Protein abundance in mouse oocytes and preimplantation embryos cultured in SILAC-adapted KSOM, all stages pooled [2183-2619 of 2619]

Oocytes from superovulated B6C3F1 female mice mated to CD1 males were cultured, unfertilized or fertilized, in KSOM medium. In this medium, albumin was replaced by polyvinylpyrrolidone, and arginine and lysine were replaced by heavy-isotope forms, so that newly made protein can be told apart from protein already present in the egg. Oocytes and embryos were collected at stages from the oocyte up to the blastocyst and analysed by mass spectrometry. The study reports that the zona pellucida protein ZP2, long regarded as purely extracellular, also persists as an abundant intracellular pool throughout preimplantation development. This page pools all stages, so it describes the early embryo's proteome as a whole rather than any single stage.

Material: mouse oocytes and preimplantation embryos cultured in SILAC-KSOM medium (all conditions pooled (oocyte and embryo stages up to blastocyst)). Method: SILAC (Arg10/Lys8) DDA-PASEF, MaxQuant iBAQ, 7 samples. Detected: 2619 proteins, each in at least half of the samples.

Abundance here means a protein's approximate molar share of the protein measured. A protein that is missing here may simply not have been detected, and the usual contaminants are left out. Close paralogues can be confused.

rank	gene name	name	amount (ppm)	found in
2183	Reps1	RalBP1-associated Eps domain-containing protein 1	13	7/7
2184	Kif5b	Kinesin-1 heavy chain	13	7/7
2185	Zwint	Outer kinetochore KNL1 complex subunit ZWINT	13	4/7
2186	Mapk8/Mapk10	Mitogen-activated protein kinase 8	13	4/7
2187	Lmnb2	Lamin-B2	13	5/7
2188	Wnk2	Serine/threonine-protein kinase WNK2	12	6/7
2189	Macf1	Microtubule-actin cross-linking factor 1, isoforms 1/2/3/4	12	7/7
2190	Surf1	Surfeit locus protein 1	12	5/7
2191	Pfkm	ATP-dependent 6-phosphofructokinase, muscle type	12	6/7
2192	Tubb1	Tubulin beta-1 chain	12	4/7
2193	Bspry	B box and SPRY domain-containing protein	12	6/7
2194	Acp3	Prostatic acid phosphatase	12	4/7
2195	Patj	InaD-like protein	12	6/7
2196	Smc2	Structural maintenance of chromosomes protein 2	12	7/7
2197	Lclat1	Lysocardiolipin acyltransferase 1	12	4/7
2198	Cog5	Conserved oligomeric Golgi complex subunit 5	12	6/7
2199	Otulin	Ubiquitin thioesterase otulin	12	6/7
2200	Acin1	Apoptotic chromatin condensation inducer in the nucleus	12	4/7
2201	Fabp9	Fatty acid-binding protein 9	12	4/7
2202	Nudt16l1/Nudt16	Tudor-interacting repair regulator protein	12	6/7
2203	Isy1	Pre-mRNA-splicing factor ISY1 homolog	12	4/7
2204	Exoc3	Exocyst complex component 3	12	6/7
2205	Myg1	MYG1 exonuclease	12	4/7
2206	U2af1	Splicing factor U2AF 35 kDa subunit	12	4/7
2207	Myom2	Myomesin 2	12	6/7
2208	Sec63	Translocation protein SEC63 homolog	12	6/7
2209	Ezr	Ezrin	12	7/7
2210	Mon2	Protein MON2 homolog	12	6/7
2211	Tbc1d9b	TBC1 domain family member 9B	12	6/7
2212	Acot2	Acyl-coenzyme A thioesterase 2, mitochondrial	12	6/7
2213	Acy1	Aminoacylase-1	12	5/7
2214	Mrps9	Small ribosomal subunit protein uS9m	12	6/7
2215	Srrm2	Serine/arginine repetitive matrix protein 2	12	7/7
2216	Macrod1	ADP-ribose glycohydrolase MACROD1	12	5/7
2217	Flii	Protein flightless-1 homolog	12	7/7
2218	Armc6	Armadillo repeat-containing protein 6	12	7/7
2219	Mtus1	Microtubule-associated tumor suppressor 1 homolog	11	6/7
2220	Rfc5	Replication factor C subunit 5	11	7/7
2221	Parp1	Poly [ADP-ribose] polymerase 1	11	5/7
2222	Tex264	Testis-expressed protein 264 homolog	11	4/7
2223	Scyl1	N-terminal kinase-like protein	11	5/7
2224	Rsc1a1	Regulatory solute carrier protein family 1 member 1	11	5/7
2225	Mllt10	Protein AF-10	11	4/7
2226	Ide	Insulin-degrading enzyme	11	5/7
2227	Mri1	Methylthioribose-1-phosphate isomerase	11	6/7
2228	Elac2	Zinc phosphodiesterase ELAC protein 2	11	7/7
2229	Atp2b1/Atp2b4	Plasma membrane calcium-transporting ATPase 1	11	7/7
2230	Cad	Multifunctional protein CAD	11	5/7
2231	Mccc1	Methylcrotonoyl-CoA carboxylase subunit alpha, mitochondrial	11	7/7
2232	Rbm39	RNA-binding protein 39	11	6/7
2233	Lin7a/Lin7c	Protein lin-7 homolog A	11	4/7
2234	Alg1	Chitobiosyldiphosphodolichol beta-mannosyltransferase	11	5/7
2235	Sorbs1	Sorbin and SH3 domain-containing protein 1	11	6/7
2236	Gtpbp1	GTP-binding protein 1	11	6/7
2237	Vcpip1	Deubiquitinating protein VCPIP1	11	6/7
2238	Gcc2	GRIP and coiled-coil domain-containing protein 2	11	7/7
2239	Cyp20a1	Cytochrome P450 20A1	11	6/7
2240	Cdc42bpb	Serine/threonine-protein kinase MRCK beta	11	7/7
2241	Mccc2	Methylcrotonoyl-CoA carboxylase beta chain, mitochondrial	11	7/7
2242	Dennd11	DENN domain-containing protein 11	11	4/7
2243	Mpo	Myeloperoxidase	11	5/7
2244	Pramel51	PRAME like 51	11	5/7
2245	Exosc7	Exosome complex exonuclease RRP42	11	4/7
2246	Pum3	Pumilio homolog 3	11	4/7
2247	Abat	4-aminobutyrate aminotransferase, mitochondrial	10	7/7
2248	Faf1	FAS-associated factor 1	10	4/7
2249	Pold2	DNA polymerase delta subunit 2	10	4/7
2250	Btaf1	B-TFIID TATA-box binding protein associated factor 1	10	7/7
2251	Pfkp	ATP-dependent 6-phosphofructokinase, platelet type	10	6/7
2252	Emc2	ER membrane protein complex subunit 2	10	4/7
2253	B3glct	Beta-1,3-glucosyltransferase	10	4/7
2254	Slk	STE20-like serine/threonine-protein kinase	10	7/7
2255	Tmx3	Protein disulfide-isomerase TMX3	10	4/7
2256	Ube2j1	Ubiquitin-conjugating enzyme E2 J1	10	5/7
2257	Ap3b1	AP-3 complex subunit beta-1	10	7/7
2258	Tmem209	Transmembrane protein 209	10	4/7
2259	Efl1	Elongation factor-like GTPase 1	9.9	7/7
2260	Gpaa1	GPI-anchor transamidase component GPAA1	9.9	5/7
2261	Nsun2	RNA cytosine C(5)-methyltransferase NSUN2	9.9	5/7
2262	Cc2d1b	Coiled-coil and C2 domain-containing protein 1B	9.9	6/7
2263	Gtf2a1l	TFIIA-alpha and beta-like factor	9.9	4/7
2264	Sf3a2	Splicing factor 3A subunit 2	9.8	5/7
2265	Pycr2	Pyrroline-5-carboxylate reductase 2	9.8	5/7
2266	Gsn	Gelsolin	9.7	4/7
2267	Usp39	Ubiquitin carboxyl-terminal hydrolase 39	9.7	4/7
2268	Anln	Anillin	9.7	5/7
2269	C130073F10Rik	RIKEN cDNA C130073F10 gene	9.6	4/7
2270	Fibp	Acidic fibroblast growth factor intracellular-binding protein	9.6	4/7
2271	Cdr2	Cerebellar degeneration-related protein 2	9.6	4/7
2272	Sdhaf2	Succinate dehydrogenase assembly factor 2, mitochondrial	9.6	4/7
2273	Ipo11	Importin-11	9.6	7/7
2274	Vps4b	Vacuolar protein sorting-associated protein 4B	9.6	7/7
2275	Ewsr1	RNA-binding protein EWS	9.5	4/7
2276	Fen1	Flap endonuclease 1	9.5	4/7
2277	Fam91a1	Protein FAM91A1	9.5	6/7
2278	Capn7	Calpain-7	9.5	5/7
2279	Pcnp	PEST proteolytic signal-containing nuclear protein	9.3	4/7
2280	Cers2	Ceramide synthase 2	9.3	5/7
2281	Mark2	Serine/threonine-protein kinase MARK2	9.3	4/7
2282	Fmr1	Fragile X messenger ribonucleoprotein 1	9.3	5/7
2283	Dctn4	Dynactin subunit 4	9.3	5/7
2284	Spats2	Spermatogenesis-associated serine-rich protein 2	9.2	4/7
2285	Coro7	Coronin-7	9.2	6/7
2286	Lrrfip1	Leucine-rich repeat flightless-interacting protein 1	9.2	6/7
2287	Ptpn23	Tyrosine-protein phosphatase non-receptor type 23	9.1	6/7
2288	Hdgfl2	Hepatoma-derived growth factor-related protein 2	9.1	5/7
2289	Samhd1	Deoxynucleoside triphosphate triphosphohydrolase SAMHD1	9.1	7/7
2290	Agk	Acylglycerol kinase, mitochondrial	9	6/7
2291	Arhgap17	Rho GTPase-activating protein 17	9	5/7
2292	Itfg1	T-cell immunomodulatory protein	9	5/7
2293	Golga4	Golgin subfamily A member 4	9	7/7
2294	Ccdc186	Coiled-coil domain-containing protein 186	9	4/7
2295	Castor1/Castor2	Cytosolic arginine sensor for mTORC1 subunit 1	8.9	5/7
2296	Lmf2	Lipase maturation factor 2	8.9	4/7
2297	Mrpl46	Large ribosomal subunit protein mL46	8.9	4/7
2298	Bzw2	eIF5-mimic protein 1	8.9	4/7
2299	Ppm1f	Protein phosphatase 1F	8.9	6/7
2300	Rbm17	Splicing factor 45	8.9	4/7
2301	Nubp1	Cytosolic Fe-S cluster assembly factor NUBP1	8.9	5/7
2302	Mapk9	Mitogen-activated protein kinase 9	8.9	5/7
2303	Spast	Spastin	8.9	4/7
2304	Synj1	Synaptojanin-1	8.9	4/7
2305	Dek	Protein DEK	8.8	5/7
2306	Ppp1r12a	Protein phosphatase 1 regulatory subunit 12A	8.8	4/7
2307	Taf15	TAF15 RNA polymerase II, TATA box binding protein (TBP)-associated factor	8.7	5/7
2308	Iqgap2	Ras GTPase-activating-like protein IQGAP2	8.7	6/7
2309	Ogfod1	Prolyl 3-hydroxylase OGFOD1	8.6	6/7
2310	Ddx23	RNA helicase	8.6	6/7
2311	Lmo7	LIM domain only 7	8.5	7/7
2312	Parp4	Protein mono-ADP-ribosyltransferase PARP4	8.5	6/7
2313	Gemin6	Gem-associated protein 6	8.4	4/7
2314	Ubr2	E3 ubiquitin-protein ligase UBR2	8.4	7/7
2315	Tbc1d1	TBC1 domain family member 1	8.4	5/7
2316	Kif14	Kinesin-like protein KIF14	8.4	6/7
2317	Nlrp4c	NACHT, LRR and PYD domains-containing protein 4C	8.4	7/7
2318	Tsg101	Tumor susceptibility gene 101 protein	8.4	6/7
2319	Esyt2	Extended synaptotagmin-2	8.3	5/7
2320	Ubash3b	Ubiquitin-associated and SH3 domain-containing protein B	8.3	5/7
2321	Ddx46	Probable ATP-dependent RNA helicase DDX46	8.3	4/7
2322	Tmod2	Tropomodulin-2	8.3	6/7
2323	Ndc80	Kinetochore protein NDC80 homolog	8.2	6/7
2324	Srrt	Serrate RNA effector molecule homolog	8.2	5/7
2325	Prpf6	Pre-mRNA-processing factor 6	8.2	4/7
2326	Ppfibp2	Liprin-beta-2	8.2	5/7
2327	Ascc2	Activating signal cointegrator 1 complex subunit 2	8.1	5/7
2328	Nampt	Nicotinamide phosphoribosyltransferase	8	5/7
2329	Ncaph	Condensin complex subunit 2	8	6/7
2330	Fam118b	Protein FAM118B	8	4/7
2331	Coro1a	Coronin-1A	8	4/7
2332	Hectd3	E3 ubiquitin-protein ligase HECTD3	8	5/7
2333	Golgb1	Golgin B1	8	7/7
2334	Hsd17b12	Very-long-chain 3-oxoacyl-CoA reductase	8	4/7
2335	Dnm3	Dynamin-3	8	6/7
2336	Abcf2	ATP-binding cassette sub-family F member 2	7.9	4/7
2337	Bag1	BAG family molecular chaperone regulator 1	7.9	5/7
2338	Vps51	Vacuolar protein sorting-associated protein 51 homolog	7.8	7/7
2339	Sqstm1	Sequestosome-1	7.8	4/7
2340	Atp6v0a4	V-type proton ATPase 116 kDa subunit a 4	7.8	6/7
2341	Pcyt1b	Choline-phosphate cytidylyltransferase B	7.8	5/7
2342	Appl1	DCC-interacting protein 13-alpha	7.7	4/7
2343	Ints14	Integrator complex subunit 14	7.7	4/7
2344	Supt6h	Transcription elongation factor SPT6	7.6	6/7
2345	Afap1l2	Actin filament-associated protein 1-like 2	7.6	4/7
2346	Glg1	Golgi apparatus protein 1	7.6	6/7
2347	Klhdc4	Kelch domain-containing protein 4	7.6	5/7
2348	Ccna2	Cyclin-A2	7.6	4/7
2349	Prkd1	Serine/threonine-protein kinase D1	7.5	5/7
2350	Sfxn1	Sideroflexin-1	7.5	5/7
2351	Pacs1	Phosphofurin acidic cluster sorting protein 1	7.5	5/7
2352	Metap1d	Methionine aminopeptidase 1D, mitochondrial	7.5	7/7
2353	Itpr1	Inositol 1,4,5-trisphosphate-gated calcium channel ITPR1	7.5	5/7
2354	Irf3	Interferon regulatory factor 3	7.5	6/7
2355	Casp2	Caspase-2	7.5	4/7
2356	Lrch4	Leucine-rich repeat and calponin homology domain-containing protein 4	7.5	4/7
2357	Camsap1	Calmodulin-regulated spectrin-associated protein 1	7.4	5/7
2358	Psme4	Proteasome activator complex subunit 4	7.4	7/7
2359	Skic2	Superkiller complex protein 2	7.4	7/7
2360	Pex6	Peroxisomal ATPase PEX6	7.4	6/7
2361	Alkbh5	RNA demethylase ALKBH5	7.3	5/7
2362	Washc4	WASH complex subunit 4	7.3	7/7
2363	Mlst8	Target of rapamycin complex subunit LST8	7.3	4/7
2364	Tbc1d23	TBC1 domain family member 23	7.3	5/7
2365	Serpinh1	Serpin H1	7.2	4/7
2366	Sgf29	SAGA-associated factor 29	7.2	4/7
2367	Ubxn6	UBX domain-containing protein 6	7.2	5/7
2368	Nfxl1	Nuclear transcription factor, X-box binding-like 1	7.2	4/7
2369	Ppie	Peptidyl-prolyl cis-trans isomerase E	7.2	4/7
2370	Atp11c	Phospholipid-transporting ATPase 11C	7.2	6/7
2371	Tm7sf3	Transmembrane 7 superfamily member 3	7.2	5/7
2372	Fbxo38	F-box only protein 38	7.1	4/7
2373	Plekha5	Pleckstrin homology domain containing, family A member 5	7.1	4/7
2374	Lrrfip2	Leucine-rich repeat flightless-interacting protein 2	7.1	4/7
2375	Txndc15	Thioredoxin domain-containing protein 15	7.1	4/7
2376	Itm2b	Integral membrane protein 2B	7.1	4/7
2377	Pdcl3	Phosducin-like protein 3	7	4/7
2378	Flot2	Flotillin-2	7	6/7
2379	Slc4a1ap	Solute carrier family 4 (anion exchanger), member 1, adaptor protein	7	5/7
2380	Tktl2	Transketolase-like protein 2	7	5/7
2381	Ppfia1	Ppfia1 protein	6.9	5/7
2382	Fyco1	FYVE and coiled-coil domain-containing protein 1	6.9	5/7
2383	Tdp1	Tyrosyl-DNA phosphodiesterase 1	6.8	6/7
2384	Wdr47	WD repeat-containing protein 47	6.8	5/7
2385	Ngef	Ephexin-1	6.8	4/7
2386	Otud5	OTU domain-containing protein 5	6.7	5/7
2387	Use1	Vesicle transport protein USE1	6.7	4/7
2388	Usp47	Ubiquitin carboxyl-terminal hydrolase 47	6.7	5/7
2389	Mmut	Methylmalonyl-CoA mutase, mitochondrial	6.7	7/7
2390	Dnmt3a	DNA (cytosine-5)-methyltransferase 3A	6.7	5/7
2391	Dgkk	Diacylglycerol kinase	6.6	7/7
2392	Txlng	Gamma-taxilin	6.6	4/7
2393	Smc1a	Structural maintenance of chromosomes protein 1A	6.6	4/7
2394	Hbs1l	HBS1-like protein	6.6	5/7
2395	Pak2	Serine/threonine-protein kinase PAK 2	6.6	5/7
2396	Rnf2	E3 ubiquitin-protein ligase RING2	6.5	4/7
2397	Yars2	Tyrosine--tRNA ligase, mitochondrial	6.5	4/7
2398	Bsdc1	BSD domain-containing protein 1	6.5	4/7
2399	Spryd7	SPRY domain-containing protein 7	6.5	4/7
2400	Zfyve1	Zinc finger FYVE domain-containing protein 1	6.5	6/7
2401	Naa15	N-alpha-acetyltransferase 15, NatA auxiliary subunit	6.5	4/7
2402	Spdl1	Protein Spindly	6.4	5/7
2403	Rbm12	RNA-binding protein 12	6.4	4/7
2404	Tmem135	Transmembrane protein 135	6.4	4/7
2405	Dhx36	ATP-dependent DNA/RNA helicase DHX36	6.4	7/7
2406	Sec24b	SEC24 homolog B, COPII coat complex component	6.4	7/7
2407	Fech	Ferrochelatase, mitochondrial	6.4	4/7
2408	Ccz1	Vacuolar fusion protein CCZ1 homolog	6.3	4/7
2409	Men1	Menin	6.3	4/7
2410	Dap3	Small ribosomal subunit protein mS29	6.3	4/7
2411	Raver1	Ribonucleoprotein PTB-binding 1	6.3	4/7
2412	Entpd2	Ectonucleoside triphosphate diphosphohydrolase 2	6.3	6/7
2413	Zbtb18	Zinc finger and BTB domain-containing protein 18	6.3	4/7
2414	Mtarc2	Mitochondrial amidoxime reducing component 2	6.2	4/7
2415	Eps8	Epidermal growth factor receptor kinase substrate 8	6.2	4/7
2416	Mogs	Mannosyl-oligosaccharide glucosidase	6.2	5/7
2417	Atp9a	Probable phospholipid-transporting ATPase IIA	6.2	5/7
2418	Ufl1	E3 UFM1-protein ligase 1	6.1	4/7
2419	Fut8	Alpha-(1,6)-fucosyltransferase	6.1	5/7
2420	Gcn1	Stalled ribosome sensor GCN1	6	7/7
2421	Cebpz	CCAAT/enhancer-binding protein zeta	6	4/7
2422	Strn3	Striatin-3	6	5/7
2423	Lrp2	Low-density lipoprotein receptor-related protein 2	6	4/7
2424	Rbm25	RNA-binding protein 25	6	4/7
2425	Fkbp15	FK506-binding protein 15	6	6/7
2426	Hs1bp3	HCLS1-binding protein 3	6	4/7
2427	Itga6	Integrin alpha-6	5.9	5/7
2428	Fcho2	F-BAR domain only protein 2	5.9	5/7
2429	Dhrs13	Dehydrogenase/reductase SDR family member 13	5.9	4/7
2430	Bub1	Mitotic checkpoint serine/threonine-protein kinase BUB1	5.9	4/7
2431	Sgpl1	Sphingosine-1-phosphate lyase 1	5.8	4/7
2432	Epb41l3	Band 4.1-like protein 3	5.8	5/7
2433	Osbpl10	Oxysterol-binding protein-related protein 10	5.8	5/7
2434	Coq8b	Atypical kinase COQ8B, mitochondrial	5.8	6/7
2435	Kif11	Kinesin-like protein KIF11	5.8	7/7
2436	Alg2	Alpha-1,3/1,6-mannosyltransferase ALG2	5.8	4/7
2437	Carmil1	F-actin-uncapping protein LRRC16A	5.8	5/7
2438	Nbr1	Next to BRCA1 gene 1 protein	5.7	4/7
2439	Parg	Poly(ADP-ribose) glycohydrolase	5.7	6/7
2440	Stk3	Serine/threonine-protein kinase 3	5.7	4/7
2441	Igf2r	Cation-independent mannose-6-phosphate receptor	5.7	5/7
2442	Wdhd1	WD repeat and HMG-box DNA-binding protein 1	5.7	4/7
2443	Gpr107	Protein GPR107	5.7	5/7
2444	Ranbp2	E3 SUMO-protein ligase RanBP2	5.6	6/7
2445	Cd1d1/Cd1d2	Antigen-presenting glycoprotein CD1d1	5.6	4/7
2446	Ctbp1	C-terminal-binding protein 1	5.6	4/7
2447	Slc30a9	Proton-coupled zinc antiporter SLC30A9, mitochondrial	5.6	4/7
2448	Prrc2c	Protein PRRC2C	5.5	4/7
2449	Armh3	Armadillo-like helical domain-containing protein 3	5.5	5/7
2450	Add1	Alpha-adducin	5.5	4/7
2451	Ttc27	Tetratricopeptide repeat protein 27	5.5	6/7
2452	Git1	ARF GTPase-activating protein GIT1	5.4	7/7
2453	Ahcyl2	Putative adenosylhomocysteinase 3	5.4	4/7
2454	Npc1	NPC intracellular cholesterol transporter 1	5.4	6/7
2455	Cdc73	Parafibromin	5.4	4/7
2456	Orc3	Origin recognition complex subunit 3	5.4	5/7
2457	Cdk5rap3	CDK5 regulatory subunit-associated protein 3	5.3	5/7
2458	Tpr	Nucleoprotein TPR	5.3	6/7
2459	Tjp1	Tight junction protein 1	5.3	5/7
2460	Prim2	DNA primase large subunit	5.3	4/7
2461	Tbl2	Transducin beta-like protein 2	5.3	6/7
2462	Avl9	Late secretory pathway protein AVL9 homolog	5.3	4/7
2463	Trappc12	Trafficking protein particle complex subunit 12	5.3	6/7
2464	Orc4	Origin recognition complex subunit 4	5.2	5/7
2465	Lnpep	Leucyl-cystinyl aminopeptidase	5.2	4/7
2466	Sec14l3	SEC14-like 3 (S. cerevisiae)	5.2	5/7
2467	Ppip5k2	Inositol hexakisphosphate and diphosphoinositol-pentakisphosphate kinase 2	5.1	6/7
2468	Cgas	Cyclic GMP-AMP synthase	5.1	4/7
2469	Shmt2	Serine hydroxymethyltransferase, mitochondrial	5.1	4/7
2470	Prmt7	Protein arginine N-methyltransferase 7	5.1	5/7
2471	Cars2	Probable cysteine--tRNA ligase, mitochondrial	5.1	5/7
2472	Clcn7	H(+)/Cl(-) exchange transporter 7	5	4/7
2473	Vps13c	Intermembrane lipid transfer protein VPS13C	4.9	7/7
2474	Smchd1	Structural maintenance of chromosomes flexible hinge domain-containing protein 1	4.9	7/7
2475	Pbk	Lymphokine-activated killer T-cell-originated protein kinase	4.9	4/7
2476	Tbrg4	FAST kinase domain-containing protein 4	4.9	4/7
2477	Dennd4c	DENN domain-containing protein 4C	4.8	6/7
2478	Maoa	Amine oxidase [flavin-containing] A	4.8	4/7
2479	Clcn5	H(+)/Cl(-) exchange transporter 5	4.8	5/7
2480	Klhl18	Kelch-like protein 18	4.8	4/7
2481	Leo1	RNA polymerase-associated protein LEO1	4.7	4/7
2482	Adss1	Adenylosuccinate synthetase isozyme 1	4.7	6/7
2483	Slc30a3	Probable proton-coupled zinc antiporter SLC30A3	4.7	4/7
2484	Tgoln2/Tgoln1	Trans-Golgi network integral membrane protein 2	4.6	4/7
2485	Cog4	Conserved oligomeric Golgi complex subunit 4	4.6	6/7
2486	Lars2	Probable leucine--tRNA ligase, mitochondrial	4.6	4/7
2487	Dcaf1	DDB1- and CUL4-associated factor 1	4.6	4/7
2488	Map1b	Microtubule-associated protein 1B	4.6	4/7
2489	Odr4	Protein odr-4 homolog	4.6	4/7
2490	Ubr3	E3 ubiquitin-protein ligase UBR3	4.6	6/7
2491	Calcoco1	Calcium-binding and coiled-coil domain-containing protein 1	4.6	4/7
2492	Numa1	Nuclear mitotic apparatus protein 1	4.5	6/7
2493	Edrf1	Erythroid differentiation-related factor 1	4.5	5/7
2494	Evi5	Ecotropic viral integration site 5 protein	4.4	4/7
2495	Limd1	LIM domain-containing protein 1	4.4	5/7
2496	Cpsf1	Cleavage and polyadenylation specificity factor subunit 1	4.4	4/7
2497	Ccdc51	Mitochondrial potassium channel	4.4	4/7
2498	Rbm15	RNA-binding protein 15	4.4	5/7
2499	Sun1	SUN domain-containing protein 1	4.4	5/7
2500	Fanci	Fanconi anemia group I protein homolog	4.4	5/7
2501	Txnrd3	Thioredoxin reductase 3	4.4	4/7
2502	Coq7	NADPH-dependent 3-demethoxyubiquinone 3-hydroxylase, mitochondrial	4.3	4/7
2503	Ireb2	Iron-responsive element-binding protein 2	4.3	4/7
2504	Pex12	Peroxisome assembly protein 12	4.3	4/7
2505	Fig4	Polyphosphoinositide phosphatase	4.3	5/7
2506	Mki67	Proliferation marker protein Ki-67	4.2	4/7
2507	Sympk	Symplekin	4.2	4/7
2508	Nit1	Deaminated glutathione amidase	4.2	5/7
2509	Nckap1	Nck-associated protein 1	4.2	6/7
2510	Mroh1	Maestro heat-like repeat-containing protein family member 1	4.1	7/7
2511	Rrbp1	Ribosome-binding protein 1	4.1	4/7
2512	Myo10	Unconventional myosin-X	4	5/7
2513	Tmem214	Transmembrane protein 214	4	4/7
2514	Nfkbib	NF-kappa-B inhibitor beta	4	4/7
2515	Scg3	Secretogranin-3	4	4/7
2516	Lonp2	Lon protease homolog 2, peroxisomal	4	5/7
2517	Cnnm4	Metal transporter CNNM4	3.9	4/7
2518	Skic3	Superkiller complex protein 3	3.9	5/7
2519	Tex2	Testis-expressed protein 2	3.9	4/7
2520	Ankrd17	Ankyrin repeat domain-containing protein 17	3.9	4/7
2521	Kif4	Chromosome-associated kinesin KIF4	3.9	4/7
2522	Usp24	Ubiquitin carboxyl-terminal hydrolase 24	3.8	6/7
2523	Xpo4	Exportin-4	3.8	4/7
2524	Clip2	CAP-Gly domain-containing linker protein 2	3.8	5/7
2525	Cherp	Calcium homeostasis endoplasmic reticulum protein	3.8	4/7
2526	Herc4	Probable E3 ubiquitin-protein ligase HERC4	3.8	5/7
2527	Tln1	Talin-1	3.6	6/7
2528	Magi1	Membrane-associated guanylate kinase, WW and PDZ domain-containing protein 1	3.6	5/7
2529	Sec16a	Protein transport protein Sec16A	3.6	5/7
2530	Arfgef1	Brefeldin A-inhibited guanine nucleotide-exchange protein 1	3.6	6/7
2531	Evpl	Envoplakin	3.6	6/7
2532	Gak	Cyclin-G-associated kinase	3.6	4/7
2533	Fdxr	NADPH:adrenodoxin oxidoreductase, mitochondrial	3.6	5/7
2534	Foxo3	Forkhead box protein O3	3.5	4/7
2535	Rock2	Rho-associated protein kinase 2	3.5	7/7
2536	Rapgef5	Rap guanine nucleotide exchange factor 5	3.5	4/7
2537	Vps52	Vacuolar protein sorting-associated protein 52 homolog	3.5	4/7
2538	Upf2	Regulator of nonsense transcripts 2	3.4	6/7
2539	Atp6v0a1	V-type proton ATPase 116 kDa subunit a 1	3.4	4/7
2540	Myo5a	Unconventional myosin-Va	3.4	5/7
2541	Top3b	DNA topoisomerase 3-beta-1	3.4	5/7
2542	Cog1	Conserved oligomeric Golgi complex subunit 1	3.4	4/7
2543	Atg7	Ubiquitin-like modifier-activating enzyme ATG7	3.4	4/7
2544	Aspm	Abnormal spindle-like microcephaly-associated protein homolog	3.3	6/7
2545	Helq	Helicase POLQ-like	3.3	4/7
2546	Smarca4	SWI/SNF-related matrix-associated actin-dependent regulator of chromatin subfamily A member 4	3.3	4/7
2547	Fmo5	Flavin-containing monooxygenase 5	3.3	4/7
2548	Hspa14	Heat shock 70 kDa protein 14	3.2	4/7
2549	Unc45a	Protein unc-45 homolog A	3.2	7/7
2550	Atp6v0a2	V-type proton ATPase 116 kDa subunit a 2	3.2	4/7
2551	Pals1	Protein PALS1	3.2	6/7
2552	Hmgn5	High mobility group nucleosome-binding domain-containing protein 5	3.1	4/7
2553	Heatr6	HEAT repeat-containing protein 6	3.1	4/7
2554	Wdr44	WD repeat-containing protein 44	3	4/7
2555	Ahctf1	Protein ELYS	3	4/7
2556	Tdrd3	Tudor domain-containing protein 3	3	5/7
2557	Cecr2	Chromatin remodeling regulator CECR2	3	4/7
2558	Dop1a	Protein DOP1A	3	6/7
2559	Naa25	N-alpha-acetyltransferase 25, NatB auxiliary subunit	2.9	4/7
2560	Ampd2	AMP deaminase 2	2.9	5/7
2561	Rabgap1	Rab GTPase-activating protein 1	2.9	4/7
2562	Znf638	Zinc finger protein 638	2.9	6/7
2563	Armt1	Damage-control phosphatase ARMT1	2.8	4/7
2564	Abl2	Tyrosine-protein kinase ABL2	2.8	4/7
2565	Son	Protein SON	2.8	4/7
2566	Rock1	Rho-associated protein kinase 1	2.8	5/7
2567	Chd4	Chromodomain-helicase-DNA-binding protein 4	2.8	5/7
2568	Cdk11b	Cyclin-dependent kinase 11B	2.8	4/7
2569	Elp1	Elongator complex protein 1	2.7	5/7
2570	Rnf20	E3 ubiquitin-protein ligase BRE1A	2.6	4/7
2571	Tor1aip1	Torsin-1A-interacting protein 1	2.6	5/7
2572	Golga3	Golgin subfamily A member 3	2.6	5/7
2573	Epg5	Ectopic P granules protein 5 homolog	2.6	5/7
2574	Pcyox1l	Prenylcysteine oxidase 1-like	2.6	4/7
2575	Nup188	Nucleoporin NUP188	2.6	6/7
2576	Fcsk	L-fucose kinase	2.6	4/7
2577	Rb1cc1	RB1-inducible coiled-coil protein 1	2.5	4/7
2578	Dip2b	Disco-interacting protein 2 homolog B	2.5	7/7
2579	Tkfc	Triokinase/FMN cyclase	2.5	4/7
2580	Utp20	Small subunit processome component 20 homolog	2.4	4/7
2581	Aqr	RNA helicase aquarius	2.4	5/7
2582	Wwc2	Protein WWC2	2.4	4/7
2583	Wapl	Wings apart-like protein homolog	2.4	4/7
2584	Tbc1d25	TBC1 domain family member 25	2.3	4/7
2585	Xylb	Xylulose kinase	2.3	4/7
2586	Atg2a	Autophagy-related protein 2 homolog A	2.2	5/7
2587	Vps13a	Intermembrane lipid transfer protein VPS13A	2.2	5/7
2588	Iqgap3	IQ motif containing GTPase activating protein 3	2.2	4/7
2589	Rabep1	Rab GTPase-binding effector protein 1	2.2	5/7
2590	Tfip11	Tuftelin-interacting protein 11	2.1	4/7
2591	Atrx	Transcriptional regulator ATRX	2.1	4/7
2592	Gphn	Gephyrin	2.1	4/7
2593	Alg13	UDP-N-acetylglucosamine transferase subunit ALG13	2	4/7
2594	Skt	Sickle tail protein	2	4/7
2595	Col6a5	Collagen alpha-5(VI) chain	2	5/7
2596	Mia3	Transport and Golgi organization protein 1 homolog	2	5/7
2597	Nbeal1	Neurobeachin like 1	2	4/7
2598	Nin	Ninein	1.9	4/7
2599	Rnpep	Aminopeptidase B	1.9	4/7
2600	Ecd	Protein ecdysoneless homolog	1.9	4/7
2601	Ago2	Protein argonaute-2	1.9	5/7
2602	Mipep	Mitochondrial intermediate peptidase	1.9	4/7
2603	Pik3ca	Phosphatidylinositol 4,5-bisphosphate 3-kinase catalytic subunit alpha isoform	1.9	4/7
2604	Klc2	Kinesin light chain 2	1.8	4/7
2605	Mdc1	Mediator of DNA damage checkpoint protein 1	1.8	4/7
2606	Rai14	Ankycorbin	1.7	4/7
2607	Birc6	Dual E2 ubiquitin-conjugating enzyme/E3 ubiquitin-protein ligase BIRC6	1.6	5/7
2608	Rpap1	RNA polymerase II-associated protein 1	1.5	5/7
2609	Htt	Huntingtin	1.5	5/7
2610	Slc38a10	Solute carrier family 38 member 10	1.4	4/7
2611	Exoc4	Exocyst complex component 4	1.4	4/7
2612	Pcnt	Pericentrin	1.3	5/7
2613	Clip1	CAP-Gly domain-containing linker protein 1	1.1	4/7
2614	Vps50	Syndetin	1.1	4/7
2615	Zzef1	Zinc finger ZZ-type and EF-hand domain-containing protein 1	1	4/7
2616	Timeless	Protein timeless homolog	0.96	4/7
2617	Mycbp2	E3 ubiquitin-protein ligase MYCBP2	0.95	6/7
2618	Gapvd1	GTPase-activating protein and VPS9 domain-containing protein 1	0.89	4/7
2619	Phf3	PHD finger protein 3	0.67	5/7